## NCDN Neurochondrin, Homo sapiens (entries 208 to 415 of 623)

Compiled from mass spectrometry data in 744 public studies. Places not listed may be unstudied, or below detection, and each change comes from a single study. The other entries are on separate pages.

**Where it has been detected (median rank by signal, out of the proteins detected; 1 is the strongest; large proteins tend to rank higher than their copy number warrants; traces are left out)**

  ML-2 cells  rank 2600 of 5800 (1 study)
  SNU-C5 cells  rank 3100 of 8000 (1 study)
  SUM159PT cells  rank 2600 of 5600 (5 studies, 2100 to 4000)
  pancreatic neuroendocrine neoplasm  rank 2900 of 7000 (1 study)
  NB1 cells  rank 3200 of 8300 (2 studies, 3000 to 3400)
  TT cells  rank 3100 of 8100 (1 study)
  KGN cells  rank 2400 of 4600 (2 studies, 2300 to 2400)
  OCI-AML2 cells  rank 2500 of 5200 (2 studies, 2400 to 2600)
  lentoid bodies  rank 3300 of 8700 (1 study)
  HEL92.1.7 cells  rank 2700 of 5800 (1 study)
  differentiated neurons  rank 2000 of 3200 (1 study)
  lung  rank 3500 of 9800 (2 studies, 2000 to 5000)
  SiHa cells (Homo sapiens with Human papillomavirus type 16)  rank 2200 of 3900 (1 study)
  HPNE cells  rank 2500 of 4900 (1 study)
  paraganglioma  rank 2100 of 3500 (1 study)
  MDA-MB-468 cells  rank 2900 of 6700 (3 studies, 1600 to 3300)
  MV4-11 cells  rank 2800 of 6300 (6 studies, 2300 to 4100)
  CHLA-266 cells  rank 1900 of 2700 (1 study)
  neurons  rank 2700 of 5800 (1 study)
  SIG-M5 cells  rank 2700 of 5800 (1 study)
  MNT-1 cells  rank 2700 of 5800 (2 studies, 1800 to 3600)
  KG-1a cells  rank 2800 of 6000 (1 study)
  BT-474 cells  rank 2700 of 5800 (4 studies, 1900 to 3100)
  T24 cells  rank 3200 of 7700 (2 studies, 2800 to 3500)
  Ewing sarcoma xenograft tumors (Homo sapiens with Mus musculus)  rank 2700 of 5600 (1 study)
  pancreatic islets  rank 3000 of 6900 (1 study)
  brain organoids (Homo sapiens with Oropouche virus)  rank 2600 of 5200 (1 study)
  SW620 cells  rank 2900 of 6700 (4 studies, 2400 to 3400)
  SW1990 cells  rank 3000 of 7000 (1 study)
  T-REx-293 cells  rank 3000 of 7100 (2 studies, 2200 to 3900)
  prostate cancer organoids  rank 3100 of 7100 (1 study)
  U251 cells  rank 3000 of 6600 (2 studies, 2400 to 3600)
  OCI-AML5 cells  rank 2800 of 5900 (1 study)
  THP-1 cells  rank 2900 of 6100 (6 studies, 1800 to 4600)
  T2 cells  rank 2500 of 4700 (1 study)
  HAP1 cells  rank 3100 of 7100 (10 studies, middle half 2800 to 3500)
  HCT116 cells  rank 3000 of 6700 (19 studies, middle half 2300 to 3400)
  fibroblasts (Homo sapiens with human cytomegalovirus)  rank 3000 of 6600 (1 study)
  iPSC-derived retinal pigment epithelium  rank 3200 of 7600 (1 study)
  bone marrow stromal stem cells  rank 2200 of 3700 (1 study)
  mesangial cells  rank 3100 of 6800 (1 study)
  RKO cells  rank 3100 of 7000 (5 studies, 980 to 3500)
  HPAC cells  rank 2900 of 6100 (1 study)
  A549-ACE2 cells  rank 2800 of 5700 (2 studies, 2500 to 3200)
  PC-3 cells  rank 3000 of 6600 (8 studies, middle half 2200 to 3300)
  A549 cells (Homo sapiens with Simian adenovirus Y25 with Severe acute respiratory syndrome coronavirus 2)  rank 3000 of 6400 (1 study)
  HMy2.C1R cells  rank 3300 of 7700 (1 study)
  HFF-1 cells (Homo sapiens with Monkeypox virus)  rank 2100 of 3000 (1 study)
  LM3 cells  rank 2700 of 5300 (1 study)
  T47D cells  rank 2800 of 5600 (3 studies, 2000 to 3100)
  HFFF-TERT fibroblasts (Homo sapiens with Human betaherpesvirus 5)  rank 3300 of 7800 (1 study)
  heart left ventricle  rank 2800 of 5600 (2 studies, 2000 to 3600)
  liver  rank 3000 of 6300 (2 studies, 2500 to 3500)
  HFFF2 cells (Homo sapiens with Human betaherpesvirus 5)  rank 3100 of 6800 (1 study)
  lung endothelial cells  rank 3500 of 8500 (1 study)
  embryonic stem cells  rank 3200 of 7200 (5 studies, 1400 to 4400)
  A549-ACE2 cells (Homo sapiens with Severe acute respiratory syndrome coronavirus 2)  rank 2900 of 5700 (2 studies, 2600 to 3100)
  brain endothelial cells  rank 3500 of 8500 (1 study)
  aortic endothelial cells  rank 3500 of 8600 (1 study)
  KG-1 cells  rank 3000 of 6000 (1 study)
  OVCAR-3 cells  rank 3500 of 8700 (2 studies, 2100 to 5000)
  Ramos cells  rank 2800 of 5500 (4 studies, 2200 to 3100)
  AML cells  rank 3000 of 6200 (2 studies, 2200 to 3800)
  ECRF24 cells  rank 2200 of 3300 (1 study)
  ME-1 cells  rank 2900 of 5800 (1 study)
  dermal fibroblasts  rank 2900 of 5800 (6 studies, 1500 to 4400)
  JSQ-3 cells  rank 2200 of 3300 (1 study)
  gingival fibroblasts (Homo sapiens with Human alphaherpesvirus 1)  rank 2800 of 5200 (1 study)
  iPSC-derived astrocytes  rank 3200 of 6900 (3 studies, 2400 to 3800)
  pericytes  rank 3200 of 6500 (1 study)
  BxPC-3 cells  rank 2300 of 3400 (2 studies)
  skeletal muscle fibers  rank 2200 of 3200 (1 study)
  breast tumor  rank 3200 of 6700 (1 study)
  Jurkat cells  rank 3400 of 7700 (5 studies, 2400 to 4800)
  GAMG cells  rank 3300 of 7000 (2 studies)
  pericytes (Homo sapiens with Human immunodeficiency virus 1 with Severe acute respiratory syndrome coronavirus 2)  rank 3200 of 6500 (1 study)
  trophoblast stem cells  rank 2600 of 4400 (1 study)
  NCI-H929 cells  rank 3600 of 8500 (1 study)
  MIA PaCa-2 cells  rank 3000 of 5600 (8 studies, middle half 2000 to 3400)
  stem cell-derived cardiomyocyte aggregates  rank 2500 of 4000 (1 study)
  WaGa cells (Homo sapiens with Merkel cell polyomavirus)  rank 2500 of 4200 (1 study)
  HEL cells  rank 2900 of 5500 (1 study)
  pericytes (Homo sapiens with Severe acute respiratory syndrome coronavirus 2)  rank 3200 of 6500 (1 study)
  kidney endothelial cells  rank 3600 of 8500 (1 study)
  SK-MEL-2 cells  rank 3200 of 6600 (1 study)
  HT-29 cells  rank 3400 of 7500 (5 studies, 2300 to 4700)
  coronary artery smooth muscle cells  rank 2500 of 3800 (1 study)
  K029A cells  rank 3200 of 6600 (1 study)
  U2OS cells  rank 3200 of 6700 (12 studies, middle half 2800 to 3500)
  neuroblastoma cells  rank 2500 of 3800 (1 study)
  pleura  rank 3000 of 5500 (1 study)
  A673 cells  rank 3100 of 5900 (2 studies, 2800 to 3400)
  aortic smooth muscle cells  rank 2900 of 5300 (1 study)
  bone marrow mesenchymal progenitor cells  rank 2400 of 3500 (1 study)
  DU145 cells  rank 3200 of 6200 (2 studies, 2300 to 4100)
  patient-derived glioblastoma cells  rank 2600 of 4100 (1 study)
  iPSC-derived endothelial cells  rank 3300 of 6700 (1 study)
  melanoma  rank 3500 of 7400 (2 studies, 3300 to 3600)
  sperm  rank 3300 of 6800 (2 studies)
  cardiac fibroblasts  rank 2500 of 3900 (1 study)
  Huh7 xenograft tumor (Homo sapiens with Mus musculus)  rank 2700 of 4400 (1 study)
  cultured breast cell line  rank 3400 of 6900 (1 study)
  143B cells  rank 2700 of 4500 (1 study)
  pancreatic stellate cells  rank 2600 of 4200 (1 study)
  liver endothelial cells  rank 3700 of 8400 (1 study)
  KM12SM cells  rank 3300 of 6700 (1 study)
  HaCaT cells  rank 3700 of 8400 (3 studies, 3100 to 3900)
  OE33 cells  rank 3000 of 5500 (1 study)
  naive pluripotent stem cells  rank 2700 of 4300 (1 study)
  iPSC-derived myoblasts  rank 3100 of 5700 (1 study)
  Burkitt lymphoma tumor  rank 2900 of 4900 (1 study)
  blood outgrowth endothelial cells  rank 3700 of 8300 (1 study)
  HUVEC  rank 3600 of 7500 (4 studies, 3100 to 4000)
  OCI-AML3 cells  rank 2700 of 4300 (3 studies, 2300 to 2700)
  NALM-6 cells  rank 3700 of 8100 (1 study)
  HFFF2 cells  rank 3400 of 6700 (1 study)
  MUTZ-3 cells  rank 2700 of 4200 (1 study)
  cardiac endothelial cells  rank 3800 of 8400 (1 study)
  HFF-1 cells  rank 3500 of 7200 (2 studies)
  22Rv1 cells  rank 3200 of 6000 (3 studies, 2100 to 4100)
  PLB-985 cells  rank 3200 of 5900 (1 study)
  adrenal gland  rank 3500 of 6900 (2 studies, 3200 to 3700)
  SW480 and SW620 cells  rank 2500 of 3700 (1 study)
  iPSC-derived cardiomyocyte differentiation culture  rank 2800 of 4400 (1 study)
  GP2d cells  rank 3300 of 6200 (1 study)
  fibroblasts (Homo sapiens with Murine respirovirus)  rank 3600 of 7300 (1 study)
  N/TERT keratinocytes  rank 2900 of 4700 (1 study)
  tumor  rank 3300 of 6200 (1 study)
  synovial membrane  rank 3500 of 7000 (1 study)
  LNCaP AI cells  rank 3500 of 6700 (1 study)
  double-positive cells  rank 3200 of 5800 (1 study)
  cultured adipocytes  rank 3300 of 6000 (1 study)
  HFFF-TERT fibroblasts  rank 3500 of 6900 (2 studies, 2600 to 4500)
  AsPC-1 cells  rank 3500 of 6700 (1 study)
  LS180 cells  rank 4500 of 11000 (1 study)
  HFFF-TERT fibroblasts (Homo sapiens with Vaccinia virus)  rank 3600 of 6900 (2 studies, 2700 to 4400)
  fibroblasts  rank 3700 of 7300 (3 studies, 2800 to 5000)
  A549 cells (Homo sapiens with Human adenovirus C serotype 5)  rank 3200 of 5600 (1 study)
  prostate cancer cells  rank 3600 of 7100 (3 studies, 1400 to 4500)
  valve interstitial cells  rank 3700 of 7600 (1 study)
  pancreatic duct-like organoids  rank 3000 of 5000 (2 studies, 2700 to 3400)
  HL-60 cells  rank 3300 of 5700 (3 studies, 2000 to 3300)
  A549 cells  rank 3700 of 7200 (15 studies, middle half 3100 to 4100)
  skeletal muscle  rank 3100 of 5100 (1 study)
  retinal pigment epithelium  rank 3700 of 7100 (1 study)
  EBC-1 cells  rank 3700 of 7100 (1 study)
  HCCLM3 cells  rank 3400 of 5800 (1 study)
  pluripotent stem cells  rank 3300 of 5600 (1 study)
  colon cancer cells  rank 3400 of 6100 (1 study)
  SW480 cells  rank 3800 of 7400 (6 studies, 2500 to 4600)
  A431 cells  rank 4000 of 8000 (2 studies, 3700 to 4200)
  H4 cells  rank 3200 of 5100 (1 study)
  right atrium  rank 3200 of 5200 (1 study)
  LX-2 cells  rank 3800 of 7300 (2 studies, 2600 to 5000)
  Huh1 cells  rank 3400 of 5900 (2 studies, 2200 to 4600)
  SK-OV-3 cells  rank 3100 of 4800 (1 study)
  keratinocytes  rank 3100 of 4900 (1 study)
  CD4+ T cells  rank 4000 of 7700 (2 studies, 3000 to 5000)
  RC-K8 cells  rank 4000 of 7800 (1 study)
  BE(2)-C cells  rank 3900 of 7400 (1 study)
  VL-17A cells  rank 3600 of 6100 (1 study)
  ES-2 cells  rank 3200 of 4800 (1 study)
  neural progenitor cells  rank 3900 of 7300 (3 studies, 3700 to 4000)
  NCI-H292 cells  rank 3500 of 6000 (1 study)
  KM12C cells  rank 3800 of 6800 (1 study)
  D283 Med cells  rank 4500 of 9600 (1 study)
  myocardium  rank 3500 of 6000 (1 study)
  HCT-15 cells  rank 3400 of 5400 (1 study)
  iPSC-derived cardiomyocytes  rank 3700 of 6500 (3 studies, 3600 to 3700)
  Panc 10.05 cells  rank 3400 of 5500 (1 study)
  skin  rank 3300 of 5000 (4 studies, 2000 to 3600)
  RS4;11 cells  rank 3500 of 5800 (1 study)
  brain microvascular endothelial cells  rank 3200 of 4900 (3 studies, 2700 to 4700)
  CD4+ CAR-T cells  rank 3300 of 5100 (1 study)
  colorectal cancer organoids  rank 3700 of 6400 (1 study)
  DKFZ-BT40 cells  rank 3500 of 5600 (1 study)
  SNU-387 cells  rank 3700 of 6300 (2 studies, 2400 to 5100)
  SNU-423 cells  rank 3800 of 6600 (1 study)
  KM12 cells  rank 3800 of 6700 (1 study)
  MOLT-4 cells  rank 3500 of 5600 (2 studies, 3200 to 3800)
  BT-549 cells  rank 3900 of 7000 (3 studies, 2700 to 4600)
  NB4 cells  rank 3700 of 6000 (1 study)
  ERα-CALUX cells  rank 3200 of 4700 (1 study)
  lung microvascular endothelial cells  rank 3200 of 4600 (1 study)
  ovarian tumor  rank 4300 of 8100 (2 studies, 4100 to 4500)
  umbilical vein endothelial cells  rank 3800 of 6500 (1 study)
  kidney cortex  rank 3800 of 6200 (1 study)
  patient-derived tumoroids  rank 3900 of 6600 (1 study)
  Hs 578T cells  rank 3700 of 5800 (1 study)
  Huh7 cells  rank 4200 of 7600 (7 studies, 3000 to 5300)
  PNT1A cells  rank 3500 of 5300 (1 study)
  BT-20 cells  rank 4300 of 8100 (1 study)
  HaCaT cells (Homo sapiens with Human alphaherpesvirus 1)  rank 3900 of 6600 (1 study)
  Hep3B2.1-7 cells  rank 3900 of 6600 (1 study)
  DKFZ-BT66 cells  rank 3700 of 5700 (1 study)
  A549-hACE2 cells (Homo sapiens with Severe acute respiratory syndrome coronavirus 2)  rank 4000 of 6700 (1 study)
  LS1034 cells  rank 4400 of 7900 (1 study)
  trophectoderm-like cells  rank 4600 of 8600 (1 study)
  TEX cells  rank 4100 of 6800 (1 study)
  Calu-3 cells (Homo sapiens with Severe acute respiratory syndrome coronavirus 2)  rank 4300 of 7400 (4 studies, 2400 to 4600)
  KM12L4a cells  rank 3700 of 5600 (1 study)
  endothelial colony forming cells  rank 4500 of 8300 (1 study)
  iPSC-derived cardiac cells  rank 4100 of 6800 (1 study)
  SK-N-BE(2) cells (Homo sapiens with Human alphaherpesvirus 3)  rank 3800 of 5600 (1 study)
  A549-hACE2 cells  rank 4100 of 6700 (1 study)
  pancreatic tumor  rank 4600 of 8200 (2 studies, 4200 to 4900)
  LPS141 cells  rank 4100 of 6600 (1 study)
  Caco-2 cells  rank 4200 of 7100 (2 studies, 4100 to 4400)